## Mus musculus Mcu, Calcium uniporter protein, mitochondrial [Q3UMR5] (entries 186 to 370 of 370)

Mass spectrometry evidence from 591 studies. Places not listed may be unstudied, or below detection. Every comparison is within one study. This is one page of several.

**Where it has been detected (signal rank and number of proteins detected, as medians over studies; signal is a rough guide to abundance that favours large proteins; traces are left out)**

- synovial fluid cells	no. 2000 of 3100 (1 study)
- Hepa 1-6 cells	no. 2800 of 6100 (2 studies, 1800 to 3900)
- 3T3-L1 adipocytes	no. 2000 of 3000 (1 study)
- B16-F10 cells	no. 3200 of 7400 (1 study)
- late 1-cell embryo	no. 2700 of 5200 (2 studies, 2400 to 2900)
- microglia	no. 3000 of 6700 (6 studies, 1700 to 4200)
- mIMCD-3 cells	no. 2600 of 5100 (2 studies, 2400 to 2900)
- BMA3.1A7 cells	no. 2800 of 5500 (1 study)
- epididymal white adipose tissue	no. 2800 of 5500 (4 studies, 2100 to 4600)
- left atrium	no. 2700 of 5300 (2 studies)
- neural stem cells	no. 3000 of 6500 (2 studies, 2100 to 4000)
- marginal zone B cells	no. 2700 of 4900 (1 study)
- splenic marginal zone B cells	no. 2700 of 4900 (1 study)
- CGR8 cells	no. 3000 of 6000 (1 study)
- mini-oocytes	no. 3000 of 6000 (1 study)
- Hoxb8 progenitor cells	no. 2700 of 4800 (1 study)
- visceral adipose tissue	no. 3700 of 8700 (1 study)
- right atrium	no. 2900 of 5500 (1 study)
- AML cells	no. 2900 of 5600 (1 study)
- MII oocytes	no. 2800 of 5200 (2 studies, 2800 to 2900)
- subcutaneous adipose tissue	no. 3700 of 8700 (1 study)
- osteoclasts	no. 2400 of 3500 (1 study)
- embryonic cerebral cortex	no. 3200 of 6200 (2 studies, 2700 to 3700)
- left ventricle	no. 2900 of 4900 (4 studies, 2600 to 3300)
- subcutaneous white adipose tissue	no. 3500 of 7100 (2 studies, 2500 to 4500)
- aorta	no. 2900 of 4800 (1 study)
- B cells	no. 3400 of 6800 (2 studies, 3200 to 3600)
- N9 microglia	no. 3300 of 6300 (1 study)
- IMG microglial cells	no. 3700 of 7700 (2 studies, 3500 to 3800)
- heart left ventricle	no. 3000 of 5100 (2 studies, 2800 to 3200)
- activated CD4+ T cells	no. 2900 of 4600 (2 studies, 2600 to 3100)
- RAW264.7 cells	no. 3100 of 5300 (3 studies, 2700 to 3100)
- skin fibroblasts	no. 3100 of 5400 (1 study)
- spinal cord stem cell cultures	no. 3000 of 4900 (1 study)
- cortical neurons (Mus musculus with West Nile virus)	no. 3000 of 4800 (1 study)
- kidney medullary cells	no. 2800 of 4200 (1 study)
- spleen B cells	no. 3400 of 5900 (2 studies, 3200 to 3500)
- embryonic stem cells	no. 3700 of 7000 (6 studies, 1100 to 4500)
- lung tumor	no. 3200 of 5000 (2 studies, 2700 to 3700)
- forearm bone	no. 3600 of 6400 (1 study)
- ovary	no. 3800 of 6900 (2 studies, 3200 to 4400)
- right ventricle	no. 3200 of 4900 (3 studies, 2300 to 3300)
- Th2 cells	no. 3900 of 7200 (2 studies, 3700 to 4100)
- BV-2 cells	no. 3600 of 6200 (3 studies, 2700 to 4200)
- pancreatic epithelial cells	no. 3400 of 5400 (1 study)
- CD8+ T cells	no. 3900 of 6900 (9 studies, middle half 3400 to 4400)
- MutuDC cells	no. 3800 of 6400 (1 study)
- activated B cells	no. 4200 of 7800 (2 studies, 3900 to 4500)
- E0771 cells	no. 3700 of 6000 (1 study)
- T cells	no. 4000 of 6800 (2 studies, 2900 to 5100)
- anterior presomitic mesoderm	no. 4400 of 7500 (1 study)
- pelvis	no. 4100 of 6100 (1 study)
- hippocampal graft (Homo sapiens with Mus musculus)	no. 4600 of 7600 (1 study)
- somites	no. 4600 of 7500 (1 study)
- femur	no. 4200 of 6200 (1 study)
- pluripotent stem cells	no. 4600 of 7000 (1 study)
- posterior presomitic mesoderm	no. 4800 of 7400 (1 study)

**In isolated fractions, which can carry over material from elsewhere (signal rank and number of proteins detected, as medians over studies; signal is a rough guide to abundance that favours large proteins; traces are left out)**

- urinary bladder, integral membranes	no. 84 of 1800 (1 study)
- intestine, integral membranes	no. 170 of 1900 (1 study)
- hippocampus, autophagic vesicles	no. 190 of 1800 (1 study)
- prefrontal cortex, synaptic membranes	no. 310 of 3100 (1 study)
- spleen, integral membranes	no. 280 of 2200 (1 study)
- striatum, synaptosomes	no. 580 of 7800 (1 study)
- lung, integral membranes	no. 310 of 2200 (1 study)
- hippocampus, P2 membrane fraction	no. 380 of 2900 (1 study)
- intestinal organoids, mitochondria	no. 420 of 2700 (1 study)
- tail tendon, soluble fraction	no. 410 of 2600 (1 study)
- cerebral cortex, synaptosomes	no. 680 of 6400 (2 studies, 390 to 960)
- retina, membranes	no. 550 of 4200 (1 study)
- forebrain, integral membranes	no. 380 of 1900 (1 study)
- hippocampus, synaptic membranes	no. 470 of 2900 (1 study)
- C2C12 cells, nucleus	no. 690 of 5800 (1 study)
- hippocampus, synaptosomes	no. 610 of 3900 (6 studies, 240 to 690)
- brain, mitochondria	no. 470 of 2400 (3 studies, 300 to 500)
- pancreas, extracellular matrix-enriched fraction	no. 340 of 1200 (1 study)
- iKras PDAC cells, OOPS organic phase	no. 540 of 2800 (1 study)
- cortical neuron soma, soma	no. 780 of 5800 (1 study)
- hippocampus, FACS-sorted mossy fiber synaptosomes	no. 520 of 2400 (1 study)
- cortical neuron neurites, neurites	no. 710 of 4500 (1 study)
- cerebellum, synaptic membranes	no. 600 of 3000 (1 study)
- striatum, synaptic membranes	no. 580 of 2700 (2 studies, 550 to 600)
- striatum synaptosomes, synaptosomes	no. 560 of 2500 (1 study)
- small intestinal epithelial cells, membranes	no. 910 of 6400 (1 study)
- skeletal muscle, soluble fraction	no. 640 of 3100 (1 study)
- synaptosomes	no. 560 of 2300 (2 studies, 480 to 640)
- cerebral cortex, synaptoneurosomes	no. 1100 of 8600 (1 study)
- brain, membranes	no. 820 of 4000 (2 studies, 580 to 1100)
- frontal cortex, synaptosomes	no. 700 of 2800 (1 study)
- GT1-7 cells, light organelle pellet	no. 810 of 3500 (1 study)
- spinal cord, insoluble fraction	no. 870 of 3800 (1 study)
- brown adipocytes, mitochondria	no. 800 of 3200 (1 study)
- gastrocnemius muscle, soluble fraction	no. 1000 of 4300 (1 study)
- brain and spinal cord, myelin	no. 1100 of 4400 (1 study)
- brown adipose tissue, mitochondria	no. 1100 of 4300 (1 study)
- GT1-7 cells, mitochondria	no. 990 of 3400 (1 study)
- brain microvessels, microvascular fragments	no. 1700 of 9100 (1 study)
- mesothelial cells, membranes	no. 1600 of 6000 (1 study)
- inferior colliculus, synaptosome-enriched P2 fraction	no. 1400 of 4700 (1 study)
- bone marrow, membranes	no. 2000 of 8500 (1 study)

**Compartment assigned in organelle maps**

- mitochondrion	cortical neurons, liver, E14TG2a cells

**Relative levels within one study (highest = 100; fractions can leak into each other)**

- left atrium 100, right atrium 92, left ventricle 49, right ventricle 44
- podocytes 100, mesangial cells 54, glomerular endothelial cells 50
- brain 100, liver 49, kidney 40
- lung 100, kidney 66, thymus 19, spleen 10
- brain 100, kidney 45, liver 38
- small intestine 100, large intestine 86, brain 82, stomach 66, down to kidney 24
- dorsal spinal cord 100, dorsal root ganglion 52, paw skin 43, sciatic nerve 34

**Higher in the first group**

- quizartinib (24 h) vs untreated, in mouse Ba/F3 cells expressing FLT3-ITD with the insertion in the juxtamembrane domain: 1.6x (n=4)
- Compound 27 Elovl1 inhibitor (7 days) vs vehicle, in membrane fraction of bone marrow cells from INR leukemic mice co-cultured with bone marrow endothelial cells: 1.5x (n=3)
- 4 weeks vs 1 week of age, in brain of C57BL/6J mice: 1.7x (n=9)
- germline Ucp1 knockout vs wild type, in brown adipose tissue of adult mice: 1.6x (n=8)
- CD3/CD28 activation for 24 h vs non-stimulated, empty vector, in primary CD4+ T cells from mice transduced with an empty vector: 1.6x (n=4)
- CD3/CD28 activation for 48 h vs non-stimulated, empty vector, in primary CD4+ T cells from mice transduced with an empty vector: 1.9x (n=4)
- CD3/CD28 stimulation for 48 h vs not stimulated, Foxk1 knockout, in CD8+ T cells from wild-type mice: 1.5x (n=4)
- CYLD-deficient vs wild-type, day 3 of reprogramming, in mouse embryonic fibroblasts and early iPSC colonies during reprogramming with Yamanaka factors: 1.8x (n=3)
- Elp3 knockout vs control, both with 50 nM rapamycin, in mouse EPP2 pancreatic cancer cells with doxycycline-induced Cas9: 1.5x (n=5)
- COX10 knockout vs wild type, in gastrocnemius muscle of adult male mice: 2.1x (n=3)
- Ssbp1 knockout vs control, in ultrapure mitochondria isolated from hearts of 11-week-old mice: 2.6x (n=5)
- Ssbp1 knockout vs control, in ultrapure mitochondria isolated from hearts of 17-week-old mice: 2.6x (n=5)
- Polrmt knockout vs control, in Percoll-purified mitochondria from hearts of mice: 2x (n=9)
- Mterf4 knockout vs control, in Percoll-purified mitochondria from hearts of mice: 3x (n=4)
- Lrpprc knockout vs control, in Percoll-purified mitochondria from hearts of mice: 4.7x (n=3)
- Lrpprc knockout vs control at 7 weeks of age, in Percoll-purified mitochondria from hearts of mice: 2.9x (n=4)
- day 4 neutrophils vs day 0 progenitors, control cells, in neutrophils differentiated from mouse Hoxb8 cells for 4 days vs mouse Hoxb8 cell-derived progenitors, before differentiation: 5.1x (n=3)
- differentiated enterocyte-like state (Wnt inhibition with IWP-2) vs crypt-like state (Wnt stimulation with CHIR99021), in mini-gut organoids grown from mouse Lgr5+ intestinal stem cells in Matrigel: 1.6x (n=3)
- differentiated (Wnt inhibition, IWP-2) vs crypt-like (Wnt stimulation, CHIR99021), in mini-gut organoids grown in Matrigel from mouse Lgr5+ intestinal stem cells: 1.6x (n=3)
- polypharmacy vs control, old males, in left ventricle of old male C57BL/6JArc mice: 1.6x (n=7)
- IMT vs vehicle, both on a chow diet, in liver tissue of adult male C57BL/6N mice on a chow diet: 1.6x (n=3)
- IMT vs vehicle, both on a high-fat diet, in liver tissue of adult male C57BL/6N mice on a high-fat diet: 2.1x (n=3)
- IMT vs vehicle, both on a chow diet, in ultrapure mitochondria isolated from liver of adult male C57BL/6N mice on a chow diet: 1.9x (n=3)
- IMT vs vehicle, both on a high-fat diet, in ultrapure mitochondria isolated from liver of adult male C57BL/6N mice on a high-fat diet: 2.2x (n=3)
- liver-specific Lonp1 knockout vs wild type, in liver of mice: 2x (n=3)
- osmotic stress (sucrose 450 mosm/L, 24 h) vs control medium, both mock transfected, in mouse embryonic fibroblast (MEF) cells: 2x (n=5)
- osmotic stress (sucrose 450 mosm/L, 24 h) vs control medium, both Bpgm knockdown, in mouse embryonic fibroblast (MEF) cells: 1.6x (n=5)
- Ndufs4 knockout vs non-targeting control, in allograft tumors of mouse melanoma cells grown in C57BL/6 mice: 1.3x (n=4)
- 24 h activation with anti-CD3/CD28 vs resting, young mice, in naive CD4+ T cells purified from spleens of mice: 4.4x (n=3)
- ERK inhibitor (24 h) vs DMSO, in primary myoblasts isolated from mouse gastrocnemius muscle and expanded in culture: 2.6x (n=3)
- Ube2h conditional knockout (Vav1-Cre) vs wild type, in sorted blood reticulocytes of mice: 1.3x (n=3)

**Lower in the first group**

- LPS + IL-4 stimulation vs naive, in primary B cells from mouse lymph nodes, activated in culture: 2x (n=3)
- activated vs naive, in primary B cells from mouse lymph nodes: 1.8x (n=3)
- LPS and IL-4 (24 h) vs naive, in CD19+ B cells sorted from lymph nodes of adult C57BL/6 mice: 1.8x (n=3)
- GATA-2 -77 enhancer mutant vs wild type, in FACS-sorted blood progenitor cells from mice: 2.1x (n=3)
- amyloid plaques of APPPS1-21 mice vs regions of non-transgenic littermates, in laser-microdissected brain tissue regions of mice: 2.9x (n=6)
- PD184352 (2 uM) vs no inhibitor, both GP33-stimulated for 24 h, in CD8 T cells sorted from lymph nodes of P14 TCR-transgenic mice after in vitro peptide stimulation: 1.7x (n=3)
- wild-type C. rodentium-attached cells (6 dpi) vs uninfected, in EpCAM+ colonic epithelial cells sorted from distal colon of C57BL/6 mice: 1.4x (n=3)
- 48 h of epiblast-like cell induction vs untreated, in mouse embryonic stem cells (E14TG2a) differentiated towards epiblast-like cells: 2.8x (n=4)
- 72 h of epiblast-like cell induction vs untreated, in mouse embryonic stem cells (E14TG2a) differentiated towards epiblast-like cells: 2.6x (n=4)
- muscle-specific Taz knockout vs wild type, both on high-fat control diet, in gastrocnemius muscle of adult male mice: 2.2x (n=5)
- muscle-specific Taz knockout vs wild type, both on high-fat diet with fish oil, in gastrocnemius muscle of adult male mice: 2.1x (n=4)
- heterozygous Chchd10 mutant knock-in vs wild type, in heart tissue of mice: 1.6x (n=4)
- Rbm20-R636Q homozygous (DCM) vs wild type, both given PBS, in hearts of mice: 1.4x (n=4)
- AML1-ETO-driven vs MLL-AF9-driven leukemia, in leukemia stem cell-enriched GFP+Kit+ bone marrow cells from mice transplanted with LSK cells transduced with an oncogene: 1.7x (n=4)
- hepatocyte-specific Atg7 knockout vs control, in cytoplasmic fraction of livers from 3-month-old C57BL/6 mice: 3.1x
- IgE and IL-4 vs untreated, in cultured primary mouse mast cells: 1.5x (n=4)
- Psmb7 knockout vs ROSA control knockout, both stimulated with LPS, in RAW264.7-Dox-Cas9 mouse macrophage cells with Cas9 induced by doxycycline: 1.6x (n=3)
- Pkp2 conditional knockout vs control, in right ventricle of mice: 1.3x (n=5)
- smooth muscle-specific LRP1 knockout vs wild type, in superior mesenteric artery of 14-week-old mice: 1.6x (n=4)

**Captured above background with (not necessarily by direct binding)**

- astrocyte TurboID endfoot pull-down vs tdTomato control pull-down, both PBS-injected, in streptavidin pull-downs of biotinylated proteins from isolated cortical blood vessels of adult mice with astrocyte-specific AAV expression: 2.5x (n=3)
- astrocyte TurboID endfoot pull-down vs tdTomato control pull-down, both LPS-injected, in streptavidin pull-downs of biotinylated proteins from isolated cortical blood vessels of adult mice with astrocyte-specific AAV expression: 3.5x (n=3)
- Twinkle-APEX2 vs empty vector, in APEX2 proximity-labelling streptavidin pull-downs from mouse C2C12 myoblasts: quantified only in Twinkle-APEX2 (n=3)
- Twinkle-K320E-APEX2 vs empty vector, in APEX2 proximity-labelling streptavidin pull-downs from mouse C2C12 myoblasts: quantified only in K320E-APEX2 (n=3)
- FAM134B1/FAM134B2 complex pull-down vs uninduced control, in BiCAP GFP-trap pull-downs of FAM134B1-Venus fragment complexes from C2C12 myotubes: 2.1x (n=4)
- ATG7(2) pull-down vs empty vector pull-down, in anti-FLAG pull-downs from Atg7 knockout mouse embryonic fibroblasts: 2.5x (n=3)
- APEX2 labeling vs APEX2-negative control, in streptavidin pull-downs from medial forebrain bundle of adult mice with APEX2 expressed in dopaminergic neurons: quantified only in MFB APEX2 (n=4)

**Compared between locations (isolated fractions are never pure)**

- MoVes vs small EVs, in extracellular vesicles from mouse 4T1 breast cancer cells: 16x higher (n=3)
- MoVes vs large EVs, in extracellular vesicles from mouse 4T1 breast cancer cells: 4.4x higher (n=3)
- brain capillary fraction vs whole brain lysate, in Mus musculus: 1.7x lower (n=4)
- isolated brain endothelial cells vs full brain tissue, in Mus musculus: 1.7x lower (n=4)
- dorsal spinal cord vs dorsal root ganglia, in Mus musculus: 2x higher (n=6)
- heart vs skeletal muscle mitochondria, fed, in Mus musculus mitochondria: 61x lower (n=5)
- hippocampus vs cerebral cortex, in Mus musculus: 1.7x higher (n=16)
- crypt region (Paneth cell-enriched) vs villi, in laser-capture microdissected regions of mouse small intestine: 3.2x lower (n=3)
- kidney vs brain, in Mus musculus: 2.5x lower (n=2)
- kidney vs brain, in Mus musculus: 2.3x lower (n=2)
- left atrium vs left ventricle, in heart tissue of mice: 2x higher (n=3)
- liver vs brain, in Mus musculus: 2x lower (n=2)
- liver vs brain, in Mus musculus: 2.6x lower (n=2)
- lung vs liver, ZT7, in Mus musculus nuclear extract: 5.4x higher (n=3)
- nucleus vs cytosol, in mouse neural stem cells: 1.9x higher (n=4)
- podocytes vs endothelial cells, in Mus musculus: 2x higher (n=5)
- outer nuclear layer vs photoreceptor segments, in control mice, in Mus musculus: 11x lower (n=6)
- right atrium vs right ventricle, in heart tissue of mice: 1.8x higher (n=3)
- type IIb vs type I fibers, in myosin-heavy-chain-immunolabeled, laser-microdissected skeletal muscle fibers from soleus and tibialis anterior of wild-type mice: 28x lower (n=15)
- type IIx vs type I fibers, in myosin-heavy-chain-immunolabeled, laser-microdissected skeletal muscle fibers from soleus and tibialis anterior of wild-type mice: 14x lower (n=13)
- epithelial cell-enriched fraction vs whole jejunum tissue, in Mus musculus: 2.1x higher (n=9)